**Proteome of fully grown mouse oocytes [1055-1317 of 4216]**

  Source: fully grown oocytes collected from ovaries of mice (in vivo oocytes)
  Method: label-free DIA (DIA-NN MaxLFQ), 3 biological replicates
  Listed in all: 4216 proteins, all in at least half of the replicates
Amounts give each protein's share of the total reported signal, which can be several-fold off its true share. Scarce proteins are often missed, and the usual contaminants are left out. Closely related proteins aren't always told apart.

1055. Rpa2 (Replication protein A 32 kDa subunit) — 78 ppm
1056. Rdh10 (Retinol dehydrogenase 10) — 78 ppm
1057. Serpini1 (Neuroserpin) — 78 ppm
1058. Prkcd (Protein kinase C delta type) — 78 ppm
1059. Dync1li1 (Cytoplasmic dynein 1 light intermediate chain 1) — 78 ppm
1060. Galk1 (Galactokinase) — 78 ppm
1061. Chchd6 (MICOS complex subunit Mic25) — 78 ppm
1062. Acaa1b (3-ketoacyl-CoA thiolase B, peroxisomal) — 78 ppm
1063. Paip1 (Polyadenylate-binding protein-interacting protein 1) — 77 ppm
1064. Ercc6l (DNA excision repair protein ERCC-6-like) — 77 ppm
1065. Snx9 (Sorting nexin-9) — 77 ppm
1066. Bag6 (Large proline-rich protein BAG6) — 77 ppm
1067. Srp68 (Signal recognition particle subunit SRP68) — 77 ppm
1068. Abcf1 (ATP-binding cassette sub-family F member 1) — 77 ppm
1069. Ppm1f (Protein phosphatase 1F) — 76 ppm
1070. Coro1c (Coronin-1C) — 76 ppm
1071. Pam16 (Mitochondrial import inner membrane translocase subunit TIM16) — 76 ppm
1072. Pld3 (5'-3' exonuclease PLD3) — 76 ppm
1073. Ctnnb1 (Catenin beta-1) — 76 ppm
1074. Erp44 (Endoplasmic reticulum resident protein 44) — 76 ppm
1075. Rps27 (Small ribosomal subunit protein eS27) — 76 ppm
1076. Rars2 (Probable arginine--tRNA ligase, mitochondrial) — 76 ppm
1077. Gstp2 (Glutathione S-transferase P 2) — 75 ppm
1078. Mydgf (Myeloid-derived growth factor) — 75 ppm
1079. Plk1 (Serine/threonine-protein kinase PLK1) — 75 ppm
1080. Cars2 (Probable cysteine--tRNA ligase, mitochondrial) — 75 ppm
1081. Psmd13 (26S proteasome non-ATPase regulatory subunit 13) — 74 ppm
1082. Surf4 (Surfeit locus protein 4) — 74 ppm
1083. Pip4k2c (Phosphatidylinositol 5-phosphate 4-kinase type-2 gamma) — 74 ppm
1084. Mgat4a (Alpha-1,3-mannosyl-glycoprotein 4-beta-N-acetylglucosaminyltransferase A) — 74 ppm
1085. Nub1 (NEDD8 ultimate buster 1) — 74 ppm
1086. Atp6v0a1 (V-type proton ATPase 116 kDa subunit a 1) — 74 ppm
1087. Slc12a7 (Solute carrier family 12 member 7) — 74 ppm
1088. Atp13a1 (Endoplasmic reticulum transmembrane helix translocase) — 74 ppm
1089. Ubxn4 (UBX domain-containing protein 4) — 74 ppm
1090. Pdcd10 (Programmed cell death protein 10) — 74 ppm
1091. Gorasp2 (Golgi reassembly-stacking protein 2) — 74 ppm
1092. G3bp2 (Ras GTPase-activating protein-binding protein 2) — 74 ppm
1093. Synj1 (Synaptojanin-1) — 73 ppm
1094. Gm27029 (Alanyl-tRNA editing protein Aarsd1) — 73 ppm
1095. Acadsb (Short/branched chain specific acyl-CoA dehydrogenase, mitochondrial) — 73 ppm
1096. Clpx (ATP-dependent clpX-like chaperone, mitochondrial) — 73 ppm
1097. Fam98a (Protein FAM98A) — 73 ppm
1098. Gclm (Glutamate--cysteine ligase regulatory subunit) — 73 ppm
1099. Stt3a (Dolichyl-diphosphooligosaccharide--protein glycosyltransferase subunit STT3A) — 73 ppm
1100. Stx17 (Syntaxin-17) — 73 ppm
1101. Mob4 (MOB-like protein phocein) — 73 ppm
1102. Haus8 (HAUS augmin-like complex subunit 8) — 72 ppm
1103. Nckap1 (Nck-associated protein 1) — 72 ppm
1104. Nup107 (Nuclear pore complex protein Nup107) — 72 ppm
1105. Tbc1d15 (TBC1 domain family member 15) — 72 ppm
1106. Ugp2 (UTP--glucose-1-phosphate uridylyltransferase) — 72 ppm
1107. Psma3 (Proteasome subunit alpha type-3) — 72 ppm
1108. Gnrh1 (Progonadoliberin-1) — 72 ppm, detected in 2 of 3
1109. Eif3l (Eukaryotic translation initiation factor 3 subunit L) — 72 ppm
1110. Trip12 (E3 ubiquitin-protein ligase TRIP12) — 72 ppm
1111. Knstrn (Small kinetochore-associated protein) — 72 ppm
1112. Mat2a (S-adenosylmethionine synthase isoform type-2) — 72 ppm
1113. Calcoco1 (Calcium-binding and coiled-coil domain-containing protein 1) — 72 ppm
1114. Ppfibp2 (Liprin-beta-2) — 72 ppm
1115. Ipo9 (Importin-9) — 72 ppm
1116. Sae1 (SUMO-activating enzyme subunit 1) — 72 ppm
1117. Ahsa2 (Activator of 90 kDa heat shock protein ATPase homolog 2) — 71 ppm
1118. Efl1 (Elongation factor-like GTPase 1) — 71 ppm
1119. Golga2 (Golgin subfamily A member 2) — 71 ppm
1120. Fam221a (Protein FAM221A) — 71 ppm
1121. Tmx1 (Thioredoxin-related transmembrane protein 1) — 71 ppm
1122. Ipo8 (Importin-8) — 71 ppm
1123. Pbdc1 (Protein PBDC1) — 71 ppm
1124. Ndc1 (Nucleoporin NDC1) — 71 ppm
1125. Rac1 (Ras-related C3 botulinum toxin substrate 1) — 71 ppm
1126. Clu (Clusterin) — 71 ppm
1127. Dhx9 (ATP-dependent RNA helicase A) — 70 ppm
1128. Cog6 (Conserved oligomeric Golgi complex subunit 6) — 70 ppm
1129. Hmgb2 (High mobility group protein B2) — 70 ppm
1130. Kif14 (Kinesin-like protein KIF14) — 70 ppm
1131. Agps (Alkyldihydroxyacetonephosphate synthase, peroxisomal) — 69 ppm
1132. Ube2q2l (E2 ubiquitin-conjugating enzyme) — 69 ppm
1133. Kars1 (Lysine--tRNA ligase) — 69 ppm
1134. Oat (Ornithine aminotransferase, mitochondrial) — 69 ppm
1135. Otub2 (ubiquitinyl hydrolase 1) — 69 ppm
1136. Cdo1 (Cysteine dioxygenase type 1) — 69 ppm
1137. Ndufb10 (NADH dehydrogenase [ubiquinone] 1 beta subcomplex subunit 10) — 69 ppm, detected in 2 of 3
1138. Trappc8 (Trafficking protein particle complex 8) — 69 ppm
1139. Pdk3 ([Pyruvate dehydrogenase (acetyl-transferring)] kinase isozyme 3, mitochondrial) — 69 ppm
1140. Pmm2 (Phosphomannomutase 2) — 68 ppm
1141. Slc16a1 (Monocarboxylate transporter 1) — 68 ppm
1142. Stmn1 (Stathmin) — 68 ppm
1143. Prdx6 (Peroxiredoxin-6) — 68 ppm
1144. Rap1b (Ras-related protein Rap-1b) — 68 ppm
1145. Flii (Protein flightless-1 homolog) — 68 ppm
1146. Supt6h (Transcription elongation factor SPT6) — 68 ppm
1147. Ddx4 (RNA helicase) — 68 ppm
1148. Pcbd2 (4a-hydroxytetrahydrobiopterin dehydratase) — 68 ppm
1149. Gstm5 (Glutathione S-transferase Mu 5) — 68 ppm
1150. Ankfy1 (Rabankyrin-5) — 68 ppm
1151. Gcnt4 (Beta-1,3-galactosyl-O-glycosyl-glycoprotein beta-1,6-N-acetylglucosaminyltransferase 4) — 68 ppm
1152. Guk1 (Guanylate kinase) — 68 ppm
1153. Dppa3 (Developmental pluripotency-associated protein 3) — 67 ppm, detected in 2 of 3
1154. Slc25a14 (Brain mitochondrial carrier protein 1) — 67 ppm
1155. Uqcrb (Cytochrome b-c1 complex subunit 7) — 67 ppm
1156. Wnk1 (Serine/threonine-protein kinase WNK1) — 67 ppm
1157. Wdr37 (WD repeat-containing protein 37) — 67 ppm
1158. Slc12a9 (Solute carrier family 12 member 9) — 67 ppm
1159. Blvra (Biliverdin reductase A) — 67 ppm
1160. Usp19 (Ubiquitin carboxyl-terminal hydrolase 19) — 67 ppm
1161. Ctnna1 (Catenin alpha-1) — 67 ppm
1162. Cd164l2 (CD164 sialomucin-like 2 protein) — 66 ppm
1163. Vta1 (Vacuolar protein sorting-associated protein VTA1 homolog) — 66 ppm
1164. Rab1a (small monomeric GTPase) — 66 ppm
1165. Smc4 (Structural maintenance of chromosomes protein 4) — 66 ppm
1166. Klhl8 (Kelch-like protein 8) — 66 ppm
1167. Gpcpd1 (Glycerophosphocholine phosphodiesterase GPCPD1) — 66 ppm
1168. Pgm2l1 (Glucose 1,6-bisphosphate synthase) — 66 ppm
1169. Tex264 (Testis-expressed protein 264 homolog) — 66 ppm
1170. Snap23 (Synaptosomal-associated protein 23) — 66 ppm
1171. Eif1b (Eukaryotic translation initiation factor 1b) — 65 ppm
1172. Atp6v1h (V-type proton ATPase subunit H) — 65 ppm
1173. Spr (Sepiapterin reductase) — 65 ppm
1174. Hip1r (Huntingtin-interacting protein 1-related protein) — 65 ppm
1175. Asph (Aspartyl/asparaginyl beta-hydroxylase) — 64 ppm
1176. Isyna1 (Inositol-3-phosphate synthase 1) — 64 ppm
1177. Sel1l (Protein sel-1 homolog 1) — 64 ppm
1178. Tspan6 (Tetraspanin-6) — 64 ppm
1179. Atp6v0a2 (V-type proton ATPase 116 kDa subunit a 2) — 64 ppm
1180. Adpgk (ADP-dependent glucokinase) — 64 ppm
1181. Thnsl1 (Threonine synthase-like 1) — 64 ppm
1182. Rictor (Rapamycin-insensitive companion of mTOR) — 64 ppm
1183. Pi4k2a (Phosphatidylinositol 4-kinase type 2-alpha) — 64 ppm
1184. Pik3r4 (Phosphoinositide 3-kinase regulatory subunit 4) — 64 ppm
1185. Dtymk (Thymidylate kinase) — 64 ppm
1186. Epb41l2 (Band 4.1-like protein 2) — 63 ppm
1187. Tpr (Nucleoprotein TPR) — 63 ppm
1188. Ilf3 (Interleukin enhancer-binding factor 3) — 63 ppm
1189. Ctsb (Cathepsin B) — 63 ppm
1190. Zbtb8os (Protein archease) — 63 ppm
1191. Aldh3a2 (Aldehyde dehydrogenase family 3 member A2) — 63 ppm
1192. Atp2b1 (Plasma membrane calcium-transporting ATPase 1) — 63 ppm
1193. Nhlrc2 (NHL repeat-containing protein 2) — 63 ppm
1194. Elp1 (Elongator complex protein 1) — 63 ppm
1195. Tf (Serotransferrin) — 62 ppm
1196. Gstk1 (Glutathione S-transferase kappa 1) — 62 ppm
1197. Sh3glb2 (Endophilin-B2) — 62 ppm
1198. Tnks1bp1 (182 kDa tankyrase-1-binding protein) — 62 ppm
1199. Tenm4 (Teneurin-4) — 62 ppm
1200. Osbpl10 (Oxysterol-binding protein-related protein 10) — 62 ppm
1201. Tomm70 (Mitochondrial import receptor subunit TOM70) — 62 ppm
1202. Acsf2 (Medium-chain acyl-CoA ligase ACSF2, mitochondrial) — 62 ppm
1203. Sptan1 (Spectrin alpha chain, non-erythrocytic 1) — 62 ppm
1204. Spast (Spastin) — 62 ppm
1205. Stambp (STAM-binding protein) — 62 ppm
1206. Pgrmc2 (Membrane-associated progesterone receptor component 2) — 62 ppm
1207. Osbp (Oxysterol-binding protein 1) — 61 ppm
1208. Srpra (Signal recognition particle receptor subunit alpha) — 61 ppm
1209. Meak7 (MTOR-associated protein MEAK7) — 61 ppm
1210. Actr1b (Beta-centractin) — 61 ppm
1211. Aspm (Abnormal spindle-like microcephaly-associated protein homolog) — 61 ppm
1212. Dnpep (Aspartyl aminopeptidase) — 61 ppm
1213. Timm8a2 (Putative mitochondrial import inner membrane translocase subunit Tim8 A-B) — 61 ppm
1214. Gak (Cyclin-G-associated kinase) — 61 ppm
1215. Cd36 (Platelet glycoprotein 4) — 61 ppm
1216. Dhx15 (ATP-dependent RNA helicase DHX15) — 61 ppm
1217. Cryz (Quinone oxidoreductase) — 61 ppm
1218. Dnajb6 (DnaJ homolog subfamily B member 6) — 61 ppm
1219. Snrnp200 (U5 small nuclear ribonucleoprotein 200 kDa helicase) — 61 ppm
1220. Mrpl12 (Large ribosomal subunit protein bL12m) — 60 ppm
1221. Mia2 (MIA SH3 domain ER export factor 2) — 60 ppm
1222. Cenpf (Centromere protein F) — 60 ppm
1223. Gsta4 (Glutathione S-transferase A4) — 60 ppm
1224. Vma12 (Vacuolar ATPase assembly protein VMA12) — 60 ppm
1225. Scamp5 (Secretory carrier-associated membrane protein 5) — 60 ppm
1226. Nup133 (Nuclear pore complex protein Nup133) — 60 ppm
1227. Gcn1 (Stalled ribosome sensor GCN1) — 60 ppm
1228. Rpl19 (Large ribosomal subunit protein eL19) — 60 ppm
1229. Mpdz — 60 ppm
1230. Rwdd1 (RWD domain-containing protein 1) — 60 ppm
1231. Nup88 (Nuclear pore complex protein Nup88) — 59 ppm
1232. Zpr1 (Zinc finger protein ZPR1) — 59 ppm
1233. Mcm7 (DNA replication licensing factor MCM7) — 59 ppm
1234. Hid1 (Protein HID1) — 59 ppm
1235. Hnrnpr (Heterogeneous nuclear ribonucleoprotein Q) — 59 ppm
1236. Fkbp3 (Peptidyl-prolyl cis-trans isomerase FKBP3) — 59 ppm
1237. Rrbp1 (Ribosome-binding protein 1) — 59 ppm
1238. Cnot3 (CCR4-NOT transcription complex subunit 3) — 59 ppm
1239. Dppa5a (Developmental pluripotency-associated protein 5A) — 59 ppm
1240. Fars2 (Phenylalanine--tRNA ligase, mitochondrial) — 59 ppm
1241. Snrpg (Small nuclear ribonucleoprotein G) — 59 ppm
1242. Lars1 (Leucine--tRNA ligase, cytoplasmic) — 59 ppm
1243. Eif2b1 (Translation initiation factor eIF2B subunit alpha) — 58 ppm
1244. Hsbp1 (Heat shock factor-binding protein 1) — 58 ppm
1245. Ndufaf7 (Protein arginine methyltransferase NDUFAF7, mitochondrial) — 58 ppm
1246. Focad (Focadhesin) — 58 ppm
1247. Cdv3 (Protein CDV3) — 58 ppm, detected in 2 of 3
1248. Ssr4 (Translocon-associated protein subunit delta) — 58 ppm
1249. Wwc2 (Protein WWC2) — 58 ppm
1250. Rps3 (Small ribosomal subunit protein uS3) — 58 ppm
1251. Wnk2 (Serine/threonine-protein kinase WNK2) — 58 ppm
1252. Ube2c (Ubiquitin-conjugating enzyme E2 C) — 58 ppm
1253. Lgalsl2 (Galectin-like protein 2) — 57 ppm
1254. Eif3k (Eukaryotic translation initiation factor 3 subunit K) — 57 ppm, detected in 2 of 3
1255. Uchl3 (Ubiquitin carboxyl-terminal hydrolase isozyme L3) — 57 ppm
1256. Vps25 (Vacuolar protein-sorting-associated protein 25) — 57 ppm
1257. Utp4 (U3 small nucleolar RNA-associated protein 4 homolog) — 57 ppm
1258. Sdhc (Succinate dehydrogenase cytochrome b560 subunit, mitochondrial) — 57 ppm
1259. Nopchap1 (NOP protein chaperone 1) — 57 ppm
1260. Pin1rt1 (Peptidyl-prolyl cis-trans isomerase) — 57 ppm
1261. Phgdh (D-3-phosphoglycerate dehydrogenase) — 57 ppm
1262. Cnot9 (CCR4-NOT transcription complex subunit 9) — 57 ppm
1263. Lmo7 (LIM domain only 7) — 56 ppm
1264. Ccdc124 (Coiled-coil domain-containing protein 124) — 56 ppm
1265. Coa3 (Cytochrome c oxidase assembly factor 3 homolog, mitochondrial) — 56 ppm, detected in 2 of 3
1266. Fam107b (Family with sequence similarity 107, member B) — 56 ppm
1267. Ubl4a (Ubiquitin-like protein 4A) — 56 ppm
1268. Ppp4c (Serine/threonine-protein phosphatase 4 catalytic subunit) — 56 ppm
1269. Lmnb2 (Lamin-B2) — 56 ppm
1270. Wdr82 (WD repeat-containing protein 82) — 56 ppm
1271. Rab5b (Ras-related protein Rab-5B) — 55 ppm
1272. Acaa2 (3-ketoacyl-CoA thiolase, mitochondrial) — 55 ppm
1273. Arhgef16 (Rho guanine nucleotide exchange factor 16) — 55 ppm
1274. Snx6 (Sorting nexin-6) — 55 ppm
1275. Psmb6 (Proteasome subunit beta type-6) — 55 ppm
1276. Tyms (Thymidylate synthase) — 55 ppm
1277. Eogt (EGF domain-specific O-linked N-acetylglucosamine transferase) — 55 ppm, detected in 2 of 3
1278. Svip (Small VCP/p97-interacting protein) — 55 ppm
1279. Cks2 (Cyclin-dependent kinases regulatory subunit 2) — 55 ppm
1280. Rasa1 (Ras GTPase-activating protein 1) — 55 ppm
1281. Krt19 (Keratin, type I cytoskeletal 19) — 55 ppm
1282. Ndufa11 (NADH dehydrogenase [ubiquinone] 1 alpha subcomplex subunit 11) — 55 ppm
1283. Srp54 (Signal recognition particle subunit SRP54) — 55 ppm
1284. Snx12 (Sorting nexin-12) — 54 ppm
1285. Esyt1 (Extended synaptotagmin-1) — 54 ppm
1286. Gdf9 (Growth/differentiation factor 9) — 54 ppm
1287. Srrd (SRR1-like protein) — 54 ppm
1288. Pip4p1 (Type 1 phosphatidylinositol 4,5-bisphosphate 4-phosphatase) — 54 ppm
1289. Pgd (6-phosphogluconate dehydrogenase, decarboxylating) — 54 ppm
1290. Palm3 (Paralemmin-3) — 54 ppm
1291. Myo5a (Unconventional myosin-Va) — 54 ppm
1292. Degs1 (Sphingolipid delta(4)-desaturase DES1) — 54 ppm
1293. Gfm1 (Elongation factor G, mitochondrial) — 54 ppm
1294. Abce1 (ATP-binding cassette sub-family E member 1) — 54 ppm
1295. Capza2 (F-actin-capping protein subunit alpha-2) — 54 ppm
1296. Alg5 (Dolichyl-phosphate beta-glucosyltransferase) — 54 ppm
1297. Glg1 (Golgi apparatus protein 1) — 54 ppm
1298. Fbxo30 (F-box only protein 30) — 54 ppm
1299. Slc15a4 (Solute carrier family 15 member 4) — 54 ppm
1300. Vps52 (Vacuolar protein sorting-associated protein 52 homolog) — 53 ppm
1301. Sirt2 (NAD-dependent protein deacetylase sirtuin-2) — 53 ppm
1302. Ppox (Protoporphyrinogen oxidase) — 53 ppm
1303. Iars2 (Isoleucine--tRNA ligase, mitochondrial) — 53 ppm
1304. Klhl9 (Kelch-like protein 9) — 53 ppm
1305. Carm1 (Histone-arginine methyltransferase CARM1) — 53 ppm
1306. Rpl18a (Large ribosomal subunit protein eL20) — 53 ppm
1307. Nlrp9a (NACHT, LRR and PYD domains-containing protein 9A) — 53 ppm
1308. Pdpr (Pyruvate dehydrogenase phosphatase regulatory subunit, mitochondrial) — 53 ppm
1309. Alg13 (UDP-N-acetylglucosamine transferase subunit ALG13) — 53 ppm
1310. Lbr (Delta(14)-sterol reductase LBR) — 53 ppm
1311. Psmd4 (26S proteasome non-ATPase regulatory subunit 4) — 52 ppm
1312. Rabggtb (Geranylgeranyl transferase type-2 subunit beta) — 52 ppm
1313. Prkar2a (cAMP-dependent protein kinase type II-alpha regulatory subunit) — 52 ppm
1314. Arhgef7 (Rho guanine nucleotide exchange factor 7) — 52 ppm
1315. Paics (Bifunctional phosphoribosylaminoimidazole carboxylase/phosphoribosylaminoimidazole succinocarboxamide synthetase) — 52 ppm
1316. Mtmr7 (Phosphatidylinositol-3-phosphate phosphatase MTMR7) — 52 ppm
1317. Atad3a (ATPase family AAA domain-containing protein 3A) — 52 ppm